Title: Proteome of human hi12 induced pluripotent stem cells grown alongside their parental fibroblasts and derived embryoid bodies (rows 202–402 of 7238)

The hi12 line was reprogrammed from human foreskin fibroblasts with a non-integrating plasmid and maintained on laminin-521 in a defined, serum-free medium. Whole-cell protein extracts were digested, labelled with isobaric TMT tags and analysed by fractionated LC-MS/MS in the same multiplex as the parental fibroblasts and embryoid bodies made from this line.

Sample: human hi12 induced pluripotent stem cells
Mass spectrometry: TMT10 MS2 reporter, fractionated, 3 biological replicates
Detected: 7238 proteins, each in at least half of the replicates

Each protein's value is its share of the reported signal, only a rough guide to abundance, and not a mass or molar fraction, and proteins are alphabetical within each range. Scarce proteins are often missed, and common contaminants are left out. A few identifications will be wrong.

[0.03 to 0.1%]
Gene	Protein name
ABCE1	ATP-binding cassette sub-family E member 1
ABCF1	ATP-binding cassette sub-family F member 1
ACIN1	Apoptotic chromatin condensation inducer in the nucleus
AGRN	Agrin
ANKRD17	Ankyrin repeat domain-containing protein 17
ANLN	Anillin
ANXA2/ANXA2P2	Annexin A2
APOE	Apolipoprotein E
ATAD3B	ATPase family AAA domain-containing protein 3B
ATP2A2	Sarcoplasmic/endoplasmic reticulum calcium ATPase 2
ATXN2L	Ataxin-2-like protein
BAZ1B	Tyrosine-protein kinase BAZ1B
BPTF	Nucleosome-remodeling factor subunit BPTF
CACYBP	Calcyclin-binding protein
CANX	Calnexin
CAPRIN1	Caprin-1
CBS	Cystathionine beta-synthase
CDC37	Hsp90 co-chaperone Cdc37
CDC73	Parafibromin
CECR2	Chromatin remodeling regulator CECR2
CLUH	Clustered mitochondria protein homolog
CNN2	Calponin-2
CROCC	Rootletin
CTNND1	Catenin delta-1
DARS1	Aspartate--tRNA ligase, cytoplasmic
DBN1	Drebrin
DDB1	DNA damage-binding protein 1
DDX1	ATP-dependent RNA helicase DDX1
DDX17	Probable ATP-dependent RNA helicase DDX17
DDX18	ATP-dependent RNA helicase DDX18
DDX23	Probable ATP-dependent RNA helicase DDX23
DDX27	Probable ATP-dependent RNA helicase DDX27
DHX29	ATP-dependent RNA helicase DHX29
DNAJC7	DnaJ homolog subfamily C member 7
DPYSL2	Dihydropyrimidinase-related protein 2
DPYSL3	Dihydropyrimidinase-related protein 3
DSG2	Desmoglein-2
EEA1	Early endosome antigen 1
EEF1G	Elongation factor 1-gamma
EFTUD2	116 kDa U5 small nuclear ribonucleoprotein component
EIF3B	Eukaryotic translation initiation factor 3 subunit B
EIF4G2	Eukaryotic translation initiation factor 4 gamma 2
EPPK1	Epiplakin
FDFT1	Squalene synthase
FKBP5	Peptidyl-prolyl cis-trans isomerase FKBP5
FSCN1	Fascin
FUBP1	Far upstream element-binding protein 1
GARS1	Glycine--tRNA ligase
GCC2	GRIP and coiled-coil domain-containing protein 2
GDI2	Rab GDP dissociation inhibitor beta
GEMIN5	Gem-associated protein 5
GIGYF2	GRB10-interacting GYF protein 2
GLG1	Golgi apparatus protein 1
GOLGA4	Golgin subfamily A member 4
GPI	Glucose-6-phosphate isomerase
GTF3C1	General transcription factor 3C polypeptide 1
H1-5	Histone H1.5
H2AX	Histone H2AX
H3C1/H3-4	Histone H3.1
H4C1	Histone H4
HCFC1	Host cell factor 1
HEATR1	HEAT repeat-containing protein 1
HECTD1	E3 ubiquitin-protein ligase HECTD1
HELLS	Lymphoid-specific helicase
HMMR	Hyaluronan mediated motility receptor
HNRNPA1/HNRNPA1L3/HNRNPA1L2	Heterogeneous nuclear ribonucleoprotein A1
HNRNPA3	Heterogeneous nuclear ribonucleoprotein A3
HNRNPAB	Heterogeneous nuclear ribonucleoprotein A/B
HNRNPC	Heterogeneous nuclear ribonucleoprotein C
HNRNPH1	Heterogeneous nuclear ribonucleoprotein H
HNRNPK	Heterogeneous nuclear ribonucleoprotein K
HSD17B4	Peroxisomal multifunctional enzyme type 2
HTATSF1	17S U2 SnRNP complex component HTATSF1
IARS1	Isoleucine--tRNA ligase, cytoplasmic
IGF2BP3	Insulin-like growth factor 2 mRNA-binding protein 3
IGF2R	Cation-independent mannose-6-phosphate receptor
IMPDH2	Inosine-5'-monophosphate dehydrogenase 2
IPO5	Importin-5
KARS1	Lysine--tRNA ligase
KIF11	Kinesin-like protein KIF11
KIF1A	Kinesin-like protein KIF1A
KIF2C	Kinesin-like protein KIF2C
KIF4A	Chromosome-associated kinesin KIF4A
KIF5B	Kinesin-1 heavy chain
KPNA2	Importin subunit alpha-1
KPNB1	Importin subunit beta-1
LARP1	La-related protein 1
LASP1	LIM and SH3 domain protein 1
LDHB	L-lactate dehydrogenase B chain
LIG1	DNA ligase 1
LMNB2	Lamin-B2
MARS1	Methionine--tRNA ligase, cytoplasmic
MCM4	DNA replication licensing factor MCM4
MCM5	DNA replication licensing factor MCM5
MCM7	DNA replication licensing factor MCM7
MDH1	Malate dehydrogenase, cytoplasmic
MDH2	Malate dehydrogenase, mitochondrial
MTREX	Exosome RNA helicase MTR4
MYBBP1A	Myb-binding protein 1A
NAT10	RNA cytidine acetyltransferase
NLN	Neurolysin, mitochondrial
NLRP2	NACHT, LRR and PYD domains-containing protein 2
NME2	Nucleoside diphosphate kinase B
NOP2	28S rRNA (cytosine(4447)-C(5))-methyltransferase
NOP58	Nucleolar protein 58
NUP153	Nuclear pore complex protein Nup153
NUP205	Nuclear pore complex protein Nup205
PCM1	Pericentriolar material 1 protein
PDIA4	Protein disulfide-isomerase A4
PES1	Pescadillo homolog
PFAS	Phosphoribosylformylglycinamidine synthase
PFKP	ATP-dependent 6-phosphofructokinase, platelet type
PFN1	Profilin-1
PGAM1	Phosphoglycerate mutase 1
PGD	6-phosphogluconate dehydrogenase, decarboxylating
PGK1	Phosphoglycerate kinase 1
PHGDH	D-3-phosphoglycerate dehydrogenase
PNN	Pinin
PODXL	Podocalyxin
PPM1G	Protein phosphatase 1G
PPP1R12A	Protein phosphatase 1 regulatory subunit 12A
PPP2R1A	Serine/threonine-protein phosphatase 2A 65 kDa regulatory subunit A alpha isoform
PRPF40A	Pre-mRNA-processing factor 40 homolog A
PRPF6	Pre-mRNA-processing factor 6
PSAT1	Phosphoserine aminotransferase
PSMC2	26S proteasome regulatory subunit 7
PSMC5	26S proteasome regulatory subunit 8
PSMD2	26S proteasome non-ATPase regulatory subunit 2
PSMD3	26S proteasome non-ATPase regulatory subunit 3
QARS1	Glutamine--tRNA ligase
RARS1	Arginine--tRNA ligase, cytoplasmic
RBM25	RNA-binding protein 25
RNF20	E3 ubiquitin-protein ligase BRE1A
RNMT	mRNA cap guanine-N(7) methyltransferase
ROCK1	Rho-associated protein kinase 1
ROCK2	Rho-associated protein kinase 2
RPAP3	RNA polymerase II-associated protein 3
RPL13	Large ribosomal subunit protein eL13
RPL4	Large ribosomal subunit protein uL4
RPL5	Large ribosomal subunit protein uL18
RPN1	Dolichyl-diphosphooligosaccharide--protein glycosyltransferase subunit 1
RPS4X	Small ribosomal subunit protein eS4, X isoform
RPS6	Small ribosomal subunit protein eS6
RRP12	RRP12-like protein
RSL1D1	Ribosomal L1 domain-containing protein 1
RTCB	RNA-splicing ligase RtcB homolog
RUVBL1	RuvB-like 1
RUVBL2	RuvB-like 2
SEPTIN9	Septin-9
SERBP1	SERPINE1 mRNA-binding protein 1
SERPINH1	Serpin H1
SF3B1	Splicing factor 3B subunit 1
SF3B2	Splicing factor 3B subunit 2
SHMT2	Serine hydroxymethyltransferase, mitochondrial
SLK	STE20-like serine/threonine-protein kinase
SLTM	SAFB-like transcription modulator
SMARCA4	SWI/SNF-related matrix-associated actin-dependent regulator of chromatin subfamily A member 4
SMARCC1	SWI/SNF complex subunit SMARCC1
SON	Protein SON
SPATS2L	SPATS2-like protein
SRP72	Signal recognition particle subunit SRP72
SRRM2	Serine/arginine repetitive matrix protein 2
SRRT	Serrate RNA effector molecule homolog
SRSF1	Serine/arginine-rich splicing factor 1
STRAP	Serine-threonine kinase receptor-associated protein
SUPT6H	Transcription elongation factor SPT6
TAGLN	Transgelin
TBCA	Tubulin-specific chaperone A
TCERG1	Transcription elongation regulator 1
TCP1	T-complex protein 1 subunit alpha
THOC2	THO complex subunit 2
THOP1	Thimet oligopeptidase
TJP1	Tight junction protein 1
TJP2	Tight junction protein 2
TOMM70	Mitochondrial import receptor subunit TOM70
TOP1	DNA topoisomerase 1
TOP2B	DNA topoisomerase 2-beta
TPM2	Tropomyosin beta chain
TPM3	Tropomyosin 3
TUFM	Elongation factor Tu, mitochondrial
UBA1	Ubiquitin-like modifier-activating enzyme 1
UBAP2L	Ubiquitin-associated protein 2-like
UCHL1	Ubiquitin carboxyl-terminal hydrolase isozyme L1
UNC45A	Protein unc-45 homolog A
UPF1	Regulator of nonsense transcripts 1
USO1	General vesicular transport factor p115
USP14	Ubiquitin carboxyl-terminal hydrolase 14
USP7	Ubiquitin carboxyl-terminal hydrolase 7
USP9X	Ubiquitin carboxyl-terminal hydrolase 9X
VARS1	Valine--tRNA ligase
VCAN	Versican core protein
WDHD1	WD repeat and HMG-box DNA-binding protein 1
WDR1	WD repeat-containing protein 1
XPO5	Exportin-5
XRN2	5'-3' exoribonuclease 2
YWHAG	14-3-3 protein gamma
YWHAH	14-3-3 protein eta
YWHAZ	14-3-3 protein zeta/delta
ZC3H15	Zinc finger CCCH domain-containing protein 15
ZC3HAV1	Zinc finger CCCH-type containing, antiviral 1
ZNF638	Zinc finger protein 638